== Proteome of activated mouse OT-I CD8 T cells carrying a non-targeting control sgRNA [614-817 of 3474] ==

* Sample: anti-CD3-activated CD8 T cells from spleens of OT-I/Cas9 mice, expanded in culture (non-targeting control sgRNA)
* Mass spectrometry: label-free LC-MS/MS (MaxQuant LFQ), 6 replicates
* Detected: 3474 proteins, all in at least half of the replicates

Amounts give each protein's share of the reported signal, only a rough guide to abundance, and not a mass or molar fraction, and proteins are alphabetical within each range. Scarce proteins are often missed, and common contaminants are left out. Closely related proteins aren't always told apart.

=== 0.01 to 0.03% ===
Symbol	Description
Ablim1	Actin-binding LIM protein 1
Acat2	Acetyl-CoA acetyltransferase, cytosolic
Acin1	Apoptotic chromatin condensation inducer in the nucleus
Acly	ATP-citrate synthase
Acp1	Low molecular weight phosphotyrosine protein phosphatase
Adrm1	Proteasomal ubiquitin receptor ADRM1
Aimp1	Aminoacyl tRNA synthase complex-interacting multifunctional protein 1
Ak2	Adenylate kinase 2, mitochondrial
Aldh18a1	Delta-1-pyrroline-5-carboxylate synthase
Anxa5	Annexin A5
Api5	Apoptosis inhibitor 5
Arhgef1	Rho guanine nucleotide exchange factor 1
Arid5a	AT-rich interactive domain-containing protein 5A
Atox1	Copper transport protein ATOX1
Atp2a2	Sarcoplasmic/endoplasmic reticulum calcium ATPase 2
Atp6v1a	V-type proton ATPase catalytic subunit A
Atxn2l	Ataxin-2-like protein
Bcap29	B-cell receptor-associated protein 29
Bcr	Breakpoint cluster region protein
Bola2	BolA-like protein 2
Bud31	Protein BUD31 homolog
Bzw1	eIF5-mimic protein 2
Calu	Calumenin
Cast	Calpastatin
Cbfa2t3	Protein CBFA2T3
Cd44	CD44 antigen
Cdc5l	Cell division cycle 5-like protein
Cdk1	Cyclin-dependent kinase 1
Cetn2	Centrin-2
Cfdp1	Craniofacial development protein 1
Chd4	Chromodomain-helicase-DNA-binding protein 4
Chordc1	Cysteine and histidine-rich domain-containing protein 1
Cmpk1	UMP-CMP kinase
Copa	Coatomer subunit alpha
Copb1	Coatomer subunit beta
Cox6b1	Cytochrome c oxidase subunit 6B1
Cstf2	Cleavage stimulation factor subunit 2
Dbnl	Drebrin-like protein
Dcps	m7GpppX diphosphatase
Ddost	Dolichyl-diphosphooligosaccharide--protein glycosyltransferase 48 kDa subunit
Ddx1	ATP-dependent RNA helicase DDX1
Ddx39a	ATP-dependent RNA helicase DDX39A
Dhx9	ATP-dependent RNA helicase A
Dlat	Dihydrolipoyllysine-residue acetyltransferase component of pyruvate dehydrogenase complex, mitochondrial
Dnajb11	DnaJ homolog subfamily B member 11
Dync1li2	Cytoplasmic dynein 1 light intermediate chain 2
Edf1	Endothelial differentiation-related factor 1
Efhd2	EF-hand domain-containing protein D2
Eif3b	Eukaryotic translation initiation factor 3 subunit B
Eif3j1/Eif3j2	Eukaryotic translation initiation factor 3 subunit J-A
Elmo1	Engulfment and cell motility protein 1
Erp44	Endoplasmic reticulum resident protein 44
Esd	S-formylglutathione hydrolase
Esyt2	Extended synaptotagmin-2
Etf1	Eukaryotic peptide chain release factor subunit 1
Ewsr1	RNA-binding protein EWS
Fdps	Farnesyl pyrophosphate synthase
Fen1	Flap endonuclease 1
Fkbp2	Peptidyl-prolyl cis-trans isomerase FKBP2
Fkbp3	Peptidyl-prolyl cis-trans isomerase FKBP3
Fkbp8	Peptidyl-prolyl cis-trans isomerase FKBP8
Flna	Filamin-A
Fmnl1	Formin-like protein 1
Fnbp1	Formin-binding protein 1
Fth1	Ferritin heavy chain
Galk1	Galactokinase
Gbp2	Guanylate-binding protein 2
Glipr2	Golgi-associated plant pathogenesis-related protein 1
Glrx	Glutaredoxin-1
Glrx3	Glutaredoxin-3
Gnb1	Guanine nucleotide-binding protein G(I)/G(S)/G(T) subunit beta-1
Gng2	Guanine nucleotide-binding protein G(I)/G(S)/G(O) subunit gamma-2
Gpd2	Glycerol-3-phosphate dehydrogenase, mitochondrial
Grb2	Growth factor receptor-bound protein 2
Grpel1	GrpE protein homolog 1, mitochondrial
Gstp1/Gstp2	Glutathione S-transferase P 1
Gzmd	Granzyme D
Hadhb	Trifunctional enzyme subunit beta, mitochondrial
Hdlbp	Vigilin
Hk1	Hexokinase-1
Hnrnpul2	Heterogeneous nuclear ribonucleoprotein U-like protein 2
Hp1bp3	Heterochromatin protein 1-binding protein 3
Hsd17b10	3-hydroxyacyl-CoA dehydrogenase type-2
Hspa14	Heat shock 70 kDa protein 14
Iars1	Isoleucine--tRNA ligase, cytoplasmic
Ifng	Interferon gamma
Ikzf1	DNA-binding protein Ikaros
Il2ra	Interleukin-2 receptor subunit alpha
Irf4	Interferon regulatory factor 4
Itgal	Integrin alpha-L
Junb	Transcription factor JunB
Kars1	Lysine--tRNA ligase
Larp1	La-related protein 1
Lsm8	U6 snRNA-associated Sm-like protein LSm8
Lta4h	Leukotriene A-4 hydrolase
Luc7l2	Putative RNA-binding protein Luc7-like 2
Mbnl1	Muscleblind-like protein 1
Mcm2	DNA replication licensing factor MCM2
Mcm3	DNA replication licensing factor MCM3
Mcm5	DNA replication licensing factor MCM5
Me2	NAD-dependent malic enzyme, mitochondrial
Mocs3	Adenylyltransferase and sulfurtransferase MOCS3
Mrpl12	Large ribosomal subunit protein bL12m
Mtco2	Cytochrome c oxidase subunit 2
Nans	N-acetylneuraminate-9-phosphate synthase
Nasp	Nuclear autoantigenic sperm protein
Ncbp3	Nuclear cap-binding protein subunit 3
Ndufa8	NADH dehydrogenase [ubiquinone] 1 alpha subcomplex subunit 8
Nfatc2	Nuclear factor of activated T-cells, cytoplasmic 2
Nfkb1	Nuclear factor NF-kappa-B p105 subunit
Nfkb2	Nuclear factor NF-kappa-B p100 subunit
Nherf1	Na(+)/H(+) exchange regulatory cofactor NHE-RF1
Nhp2	H/ACA ribonucleoprotein complex subunit 2
Nifk	MKI67 FHA domain-interacting nucleolar phosphoprotein
Nomo1	BOS complex subunit NOMO1
Nop2	28S rRNA (cytosine-C(5))-methyltransferase
Nsfl1c	NSFL1 cofactor p47
Nucb1	Nucleobindin-1
Nucks1	Nuclear ubiquitous casein and cyclin-dependent kinase substrate 1
Oat	Ornithine aminotransferase, mitochondrial
Odf2l	Protein BCAP
Ostf1	Osteoclast-stimulating factor 1
Oxct1	Succinyl-CoA:3-ketoacid coenzyme A transferase 1, mitochondrial
Pak2	Serine/threonine-protein kinase PAK 2
Pclaf	PCNA-associated factor
Pdcd5	Programmed cell death protein 5
Pfdn6	Prefoldin subunit 6
Pgm1	Phosphoglucomutase-1
Pin1	Peptidyl-prolyl cis-trans isomerase NIMA-interacting 1
Ppa1	Inorganic pyrophosphatase
Ppp1ca	Serine/threonine-protein phosphatase PP1-alpha catalytic subunit
Ppp1r11	E3 ubiquitin-protein ligase PPP1R11
Prdx2	Peroxiredoxin-2
Prpf40a	Pre-mRNA-processing factor 40 homolog A
Psap	Prosaposin
Psmb2	Proteasome subunit beta type-2
Psmb3	Proteasome subunit beta type-3
Psmb7	Proteasome subunit beta type-7
Psmb8	Proteasome subunit beta type-8
Psmc1	26S proteasome regulatory subunit 4
Psmc3	26S proteasome regulatory subunit 6A
Psmd13	26S proteasome non-ATPase regulatory subunit 13
Psmd6	26S proteasome non-ATPase regulatory subunit 6
Psmd7	26S proteasome non-ATPase regulatory subunit 7
Ptpn6	Tyrosine-protein phosphatase non-receptor type 6
Pyhin1/Ifi214	Pyrin and HIN domain-containing protein 1
Rab10	Ras-related protein Rab-10
Rab6a/Rab6b	Ras-related protein Rab-6A
Rangap1	Ran GTPase-activating protein 1
Rars1	Arginine--tRNA ligase, cytoplasmic
Rcc1	Regulator of chromosome condensation
Rcc2	Protein RCC2
Reep5	Receptor expression-enhancing protein 5
Rhog	Rho-related GTP-binding protein RhoG
Rps27l	Small ribosomal subunit protein eS27-like
Rrp12	RRP12-like protein
Rtcb	RNA-splicing ligase RtcB homolog
Sap18	Histone deacetylase complex subunit SAP18
Sars1	Serine--tRNA ligase, cytoplasmic
Serpine2	Glia-derived nexin
Sf1	Splicing factor 1
Sf3a1	Splicing factor 3A subunit 1
Sf3a2	Splicing factor 3A subunit 2
Sf3b1	Splicing factor 3B subunit 1
Sh3bp1	SH3 domain-binding protein 1
Smc1a	Structural maintenance of chromosomes protein 1A
Smc4	Structural maintenance of chromosomes protein 4
Snrnp70	U1 small nuclear ribonucleoprotein 70 kDa
Snrpb2	U2 small nuclear ribonucleoprotein B''
Snrpe	Small nuclear ribonucleoprotein E
Snrpf	Small nuclear ribonucleoprotein F
Sri	Sorcin
Srm	Spermidine synthase
Srp14	Signal recognition particle 14 kDa protein
Srsf10	Serine/arginine-rich splicing factor 10
Srsf3	Serine/arginine-rich splicing factor 3
Ssrp1	FACT complex subunit SSRP1
Stoml2	Stomatin-like protein 2, mitochondrial
Strap	Serine-threonine kinase receptor-associated protein
Stx8	Syntaxin-8
Sumo1	Small ubiquitin-related modifier 1
Supt16h	FACT complex subunit SPT16
Supt6h	Transcription elongation factor SPT6
Taf1	Transcription initiation factor TFIID subunit 1
Tbca	Tubulin-specific chaperone A
Tbcb	Tubulin-folding cofactor B
Thrap3	Thyroid hormone receptor-associated protein 3
Timm13	Mitochondrial import inner membrane translocase subunit Tim13
Tma7	Translation machinery-associated protein 7
Tnpo1	Transportin-1
Tpd52l2	Tumor protein D54
Tpm1	Tropomyosin alpha-1 chain
Trmt112	Multifunctional methyltransferase subunit TRM112-like protein
Tuba4a	Tubulin alpha-4A chain
Txnrd1	Thioredoxin reductase 1, cytoplasmic
U2af1	Splicing factor U2AF 35 kDa subunit
U2af2	Splicing factor U2AF 65 kDa subunit
Uba2	SUMO-activating enzyme subunit 2
Ube2i	SUMO-conjugating enzyme UBC9
Uhrf1	E3 ubiquitin-protein ligase UHRF1
Usp38	Ubiquitin carboxyl-terminal hydrolase 38
Vapa	Vesicle-associated membrane protein-associated protein A
Wnk1	Serine/threonine-protein kinase WNK1
Zbtb8os	Protein archease